# Trypanosoma cruzi cysteine desulfurase (Tc00.1047053508465.10)

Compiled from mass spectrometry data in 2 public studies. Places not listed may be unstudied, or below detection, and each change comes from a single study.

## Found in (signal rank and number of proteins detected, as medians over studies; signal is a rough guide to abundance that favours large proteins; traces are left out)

* epimastigotes — #1100 of 7500 (1 study)
* amastigotes — #1800 of 4700 (1 study)
* trypomastigotes — #1700 of 3400 (1 study)
* cultured cells — #1300 of 1900 (1 study)